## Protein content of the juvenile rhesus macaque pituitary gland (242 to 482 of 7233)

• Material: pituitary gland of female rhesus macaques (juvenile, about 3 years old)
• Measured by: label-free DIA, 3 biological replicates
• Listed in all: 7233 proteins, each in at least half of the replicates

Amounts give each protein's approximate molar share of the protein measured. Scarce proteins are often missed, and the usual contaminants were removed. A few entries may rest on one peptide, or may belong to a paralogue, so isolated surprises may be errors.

gene or accession	protein name	abundance (%)	detected in
ACAT1	Acetyl-CoA acetyltransferase, mitochondrial	0.04	3/3
ATP6V0A1	V-type proton ATPase subunit a	0.04	3/3
RAC1	small monomeric GTPase	0.04	3/3
HNRNPH3	Heterogeneous nuclear ribonucleoprotein H3 isoform a	0.04	3/3
ATP5F1C	ATP synthase subunit gamma	0.04	3/3
CACNG6	Voltage-dependent calcium channel gamma-6 subunit	0.04	3/3
F7BSH9		0.04	3/3
F6XIK6		0.04	3/3
MT2A	Metallothionein	0.04	3/3
MSN	Moesin	0.04	3/3
HNRNPM	Heterogeneous nuclear ribonucleoprotein M	0.04	3/3
WFDC2	WAP four-disulfide core domain protein 2	0.039	3/3
SCG3	Secretogranin-3	0.039	3/3
LMNB2	Lamin-B2	0.039	3/3
PGM1	Phosphoglucomutase 1	0.039	3/3
A0A1D5QN55		0.039	3/3
RPS28	Small ribosomal subunit protein eS28	0.039	3/3
ENO3	Beta-enolase	0.038	3/3
RHOA	Ras homolog family member A	0.038	3/3
F6W502		0.038	3/3
TINF2	Magnesium-dependent phosphatase 1	0.038	3/3
NASP	Nuclear autoantigenic sperm protein	0.038	3/3
A0A1D5QW59		0.038	3/3
I2CYD2		0.037	3/3
F7HKB2		0.037	3/3
RAB1B	small monomeric GTPase	0.037	3/3
EGK_14422	Tubulin beta chain	0.037	3/3
SNRPD2	Small nuclear ribonucleoprotein Sm D2	0.036	3/3
PABPC4L	Poly(A) binding protein cytoplasmic 4 like	0.036	2/3
DDX17	RNA helicase	0.036	3/3
PRKCSH	Glucosidase 2 subunit beta	0.036	3/3
LOC720791	Ribonuclease inhibitor	0.036	3/3
A0A1D5RBX9		0.036	3/3
A0A1D5R7T7		0.036	3/3
A0A1D5QW22		0.036	3/3
COL4A3	Collagen type IV alpha 3 chain	0.036	3/3
PCBD1	Pterin-4-alpha-carbinolamine dehydratase	0.035	3/3
APMAP	Adipocyte plasma membrane-associated protein	0.035	3/3
GDI1	Rab GDP dissociation inhibitor	0.035	3/3
Q6DTM4	Chromogranin-A	0.035	3/3
H2AC21	Histone H2A	0.035	3/3
BANF1	Barrier-to-autointegration factor	0.035	3/3
ETFA	Electron transfer flavoprotein subunit alpha	0.035	3/3
NUCB2	Nucleobindin-2	0.035	3/3
AHNAK	AHNAK nucleoprotein	0.035	3/3
F7DBT5		0.034	3/3
A0A1D5RDJ3		0.034	3/3
WDR1	WD repeat-containing protein 1	0.034	3/3
LOC722929	Tubulin beta chain	0.034	3/3
HADH	Hydroxyacyl-coenzyme A dehydrogenase, mitochondrial	0.034	3/3
XRCC6	X-ray repair cross-complementing protein 6	0.034	3/3
A0A1D5R999		0.034	3/3
EGK_14778	Small ribosomal subunit protein uS13	0.034	3/3
HADHA	Trifunctional enzyme subunit alpha, mitochondrial	0.033	3/3
F6SAK8		0.033	3/3
CCT8	T-complex protein 1 subunit theta	0.033	3/3
LMAN2	Lectin, mannose binding 2	0.033	3/3
EGK_12361	NADH dehydrogenase [ubiquinone] 1 beta subcomplex subunit 10	0.032	3/3
DAZAP1	Cold-inducible RNA-binding protein	0.032	3/3
GNB1	G protein subunit beta 1	0.032	3/3
TUBA1B	Tubulin alpha chain	0.032	3/3
TUFM	Elongation factor Tu	0.032	3/3
F6XFK1		0.032	3/3
F7G304		0.032	3/3
COL18A1	Collagen alpha-1(XVIII) chain isoform 2	0.032	3/3
GCN1	60S acidic ribosomal protein P0	0.032	3/3
EGK_19775	hexokinase	0.032	3/3
PSMA1	Proteasome subunit alpha type	0.031	3/3
SERPINB9	Serpin B9	0.031	3/3
RAB11B	small monomeric GTPase	0.031	3/3
ST13	ST13 Hsp70 interacting protein	0.031	3/3
UQCRC1	Cytochrome b-c1 complex subunit 1, mitochondrial	0.031	3/3
ACO2	Aconitate hydratase, mitochondrial	0.031	3/3
RAB7A	Ras-related protein Rab-7a	0.031	3/3
RPS13	Small ribosomal subunit protein uS15	0.031	3/3
NDUFS1	NADH-ubiquinone oxidoreductase 75 kDa subunit, mitochondrial	0.031	3/3
COX5A	Cytochrome c oxidase subunit 5A, mitochondrial	0.031	3/3
LDHA	L-lactate dehydrogenase	0.031	3/3
RCN1	Reticulocalbin-1	0.03	3/3
H9H2N4		0.03	3/3
CENPVL3	Centromere protein V like 3	0.03	3/3
F7G7E5		0.03	3/3
A0A1D5R506		0.03	3/3
A0A1D5QNS3		0.03	3/3
SNRPB	Small nuclear ribonucleoprotein-associated protein	0.03	3/3
F7BA07		0.03	3/3
IVD	Isovaleryl-CoA dehydrogenase, mitochondrial	0.03	3/3
CS	Citrate synthase	0.03	3/3
DDOST	Dolichyl-diphosphooligosaccharide--protein glycosyltransferase 48 kDa subunit	0.03	3/3
COPA	Coatomer subunit alpha	0.03	3/3
SELENBP1	Methanethiol oxidase	0.03	3/3
FKBP2	peptidylprolyl isomerase	0.03	3/3
PER1	Period circadian regulator 1	0.03	3/3
A0A1D5RD58		0.029	3/3
PAFAH1B3	Platelet-activating factor acetylhydrolase IB subunit alpha1	0.029	3/3
SLC25A6	ADP/ATP translocase	0.028	3/3
A0A1D5QCV8		0.028	3/3
F6TVL9		0.028	3/3
GNAO1	Guanine nucleotide-binding protein G(o) subunit alpha	0.028	3/3
ADH5	S-(hydroxymethyl)glutathione dehydrogenase	0.028	3/3
PGRMC2	Membrane-associated progesterone receptor component 2	0.028	3/3
GRM6	Glutamate metabotropic receptor 6	0.028	3/3
HBA1	Hemoglobin subunit alpha	0.028	3/3
I2CUK8		0.028	3/3
F7FFN3		0.028	3/3
A0A1D5R456		0.027	3/3
GSN	Gelsolin	0.027	3/3
ATP5PD	ATP synthase peripheral stalk subunit d, mitochondrial	0.027	3/3
F6TSQ5		0.027	3/3
EGK_19480	Peptidyl-prolyl cis-trans isomerase	0.027	3/3
SAR1B	small monomeric GTPase	0.027	3/3
EGK_02692	Actin-depolymerizing factor	0.027	3/3
NID1	Nidogen-1	0.027	3/3
I2CUW4		0.027	3/3
LMNB1	Lamin B1	0.027	3/3
H9Z595		0.026	3/3
I0FIM4		0.026	3/3
YWHAB	14-3-3 protein beta/alpha	0.026	3/3
LANCL1	Glutathione S-transferase LANCL1	0.026	3/3
FGB	Fibrinogen beta chain	0.026	3/3
ANP32A	Acidic leucine-rich nuclear phosphoprotein 32 family member	0.026	3/3
RTRAF	RNA transcription, translation and transport factor protein	0.026	3/3
A0A1D5R4U5		0.026	3/3
FUBP1	Far upstream element-binding protein 1	0.026	3/3
DLD	Dihydrolipoyl dehydrogenase	0.026	3/3
DDX1	ATP-dependent RNA helicase	0.026	3/3
ELOA	Large ribosomal subunit protein uL5	0.026	3/3
SEC22B	Vesicle-trafficking protein SEC22b	0.026	3/3
A0A1D5Q361		0.026	3/3
EGK_07308	Protein SET	0.026	3/3
SRSF7	Serine and arginine rich splicing factor 7	0.026	3/3
LOC703365	Heteroous nuclear ribonucleoprotein H2	0.026	3/3
A0A1D5QMG1		0.026	3/3
A0A1D5RIA2		0.025	3/3
I2CTI4		0.025	3/3
TGM2	Protein-glutamine gamma-glutamyltransferase 2	0.025	3/3
ARPC4	Actin-related protein 2/3 complex subunit 4	0.025	3/3
CLU	Clusterin	0.025	3/3
EGK_03116	NADH-cytochrome b5 reductase	0.025	3/3
F7D7L3	Ig-like domain-containing protein	0.025	3/3
F7HI62	Microtubule-associated proteins 1A/1B light chain 3B	0.025	3/3
RAP1B	small monomeric GTPase	0.025	3/3
G7N6T5		0.025	3/3
SACS	Sacsin	0.025	3/3
VDAC3	Non-selective voltage-gated ion channel VDAC3	0.025	3/3
HSPA13	Heat shock 70 kDa protein 13	0.025	3/3
CDC42	Cell division control protein 42 homolog	0.024	3/3
CLIC1	Chloride intracellular channel protein	0.024	3/3
F7EU16		0.024	3/3
MAOB	Amine oxidase	0.024	3/3
F7HUG3		0.024	3/3
RPL30	Large ribosomal subunit protein eL30	0.024	3/3
EGK_14818	Ribosomal protein	0.024	3/3
ANXA1	Annexin	0.024	3/3
LOC114669732	Chorionic somatommamotropin hormone 4	0.024	3/3
EGK_20021	ADP-ribosylation factor-like protein 3	0.024	3/3
RAB3B	Ras-related protein Rab-3	0.024	3/3
EGK_12957	Peptidase S1 domain-containing protein	0.024	3/3
NDUFV1	NADH dehydrogenase [ubiquinone] flavoprotein 1, mitochondrial	0.024	3/3
GSTO1	Glutathione S-transferase omega	0.024	3/3
A0A1D5REY6		0.024	3/3
PPP2CB	Serine/threonine-protein phosphatase	0.024	3/3
DYNLL2	Dynein light chain	0.024	3/3
DECR1	2,4-dienoyl-CoA reductase [(3E)-enoyl-CoA-producing], mitochondrial	0.024	3/3
MYH9	Myosin-9	0.024	3/3
EGK_04823	Receptor-type tyrosine-protein phosphatase-like N	0.024	3/3
EGK_05014	Low molecular weight phosphotyrosine protein phosphatase	0.024	3/3
FGA	Fibrinogen alpha chain	0.023	3/3
TXN	Thioredoxin	0.023	3/3
ALDH2	aldehyde dehydrogenase (NAD(+))	0.023	3/3
A0A1D5R3V0		0.023	3/3
EGK_12054	Coatomer subunit beta'	0.023	3/3
CAPZA2	F-actin-capping protein subunit alpha	0.023	3/3
F7B4B7		0.023	3/3
LOC705178	Cytochrome b-c1 complex subunit Rieske, mitochondrial	0.023	3/3
ABHD14B	Putative protein-lysine deacylase ABHD14B	0.023	3/3
LOC706087	40S ribosomal protein S12	0.023	3/3
ANXA7	Annexin	0.023	3/3
A0A1D5RD96		0.023	3/3
SDHA	Succinate dehydrogenase [ubiquinone] flavoprotein subunit, mitochondrial	0.023	3/3
EGK_00344	Basement membrane-specific heparan sulfate proteoglycan core protein	0.023	3/3
TMED10	Transmembrane emp24 domain-containing protein 10	0.023	3/3
EGK_17828	Isocitrate dehydrogenase [NADP]	0.023	3/3
DLAT	Dihydrolipoamide acetyltransferase component of pyruvate dehydrogenase complex	0.023	3/3
F6Y7M3		0.023	3/3
ATP6V1B2	Vacuolar proton pump subunit B	0.023	3/3
A0A1D5Q4D3		0.023	3/3
COX6B1	Cytochrome c oxidase subunit 6B1	0.023	3/3
LOC100428939	Myosin-7	0.023	3/3
SOD2	Superoxide dismutase [Mn], mitochondrial	0.023	3/3
GOT1	Aspartate aminotransferase	0.023	3/3
KRT19	Keratin, type I cytoskeletal 19	0.023	3/3
CAND1	Cullin associated and neddylation dissociated 1	0.023	3/3
F7EGP4		0.023	3/3
PTPA	Serine/threonine-protein phosphatase 2A activator	0.023	3/3
RBMX	Heterogeneous nuclear ribonucleoprotein G isoform 1	0.023	3/3
APOA1BP	NAD(P)H-hydrate epimerase	0.023	3/3
SEPT7	Septin	0.023	3/3
A0A1D5R8D1		0.022	3/3
F7H566	Purine nucleoside phosphorylase	0.022	3/3
ACTA2	Actin, cytoplasmic 1	0.022	3/3
VCL	Vinculin	0.022	3/3
A0A1D5QEI2		0.022	3/3
SPARC	SPARC	0.022	3/3
PCYOX1	Prenylcysteine oxidase 1	0.022	3/3
PBXIP1	Pre-B-cell leukemia transcription factor-interacting protein 1	0.022	3/3
PCMT1	Protein-L-isoaspartate O-methyltransferase	0.022	3/3
ILF3	Interleukin enhancer binding factor 3	0.022	3/3
PLD3	5'-3' exonuclease PLD3	0.022	3/3
F7G702		0.022	3/3
PRDX3	Thioredoxin-dependent peroxide reductase, mitochondrial	0.022	3/3
F7H1H7		0.022	3/3
RTN4	Reticulon	0.022	3/3
PSMA4	Proteasome subunit alpha type	0.022	3/3
ACADVL	Very long-chain specific acyl-CoA dehydrogenase, mitochondrial	0.022	3/3
A0A1D5Q4F5		0.022	3/3
F6QDA6		0.022	3/3
ACAA2	3-ketoacyl-CoA thiolase, mitochondrial	0.022	3/3
DCTN2	Dynactin subunit 2	0.022	3/3
PPP2R1A	Protein phosphatase 2 scaffold subunit Aalpha	0.021	3/3
CRIP1	Cysteine-rich protein 1	0.021	3/3
UQCRC2	Ubiquinol-cytochrome c reductase core protein II	0.021	3/3
EGK_13084	Methenyltetrahydrofolate synthase domain-containing protein	0.021	3/3
EGK_01867	Laminin subunit gamma-1	0.021	3/3
RPN2	Dolichyl-diphosphooligosaccharide--protein glycosyltransferase subunit 2	0.021	3/3
COX6C	Cytochrome c oxidase subunit 6C	0.021	3/3
CMAS	N-acylneuraminate cytidylyltransferase	0.021	3/3
HSPA4	Heat shock 70 kDa protein 4	0.021	3/3
EGK_06529	Tripeptidyl-peptidase 1	0.021	3/3
VWA5A	von Willebrand factor A domain-containing protein 5A	0.021	3/3
RPL29	60S ribosomal protein L29	0.021	3/3
F7GMK4	Ig-like domain-containing protein	0.021	3/3
COL6A2	Collagen alpha-2(VI) chain	0.021	3/3
DNM1L	Dynamin-1-like protein	0.021	3/3
EGK_16080	Peptidyl-prolyl cis-trans isomerase	0.021	3/3
EGK_17166	Clathrin light chain	0.021	3/3
NKIRAS1	NFKB inhibitor interacting Ras like 1	0.021	3/3
ADK	Adenosine kinase	0.021	3/3
CSTB	Cystatin-B	0.021	3/3
GFPT1	Glutamine--fructose-6-phosphate aminotransferase [isomerizing] 1	0.021	3/3
DNPEP	Aspartyl aminopeptidase	0.021	3/3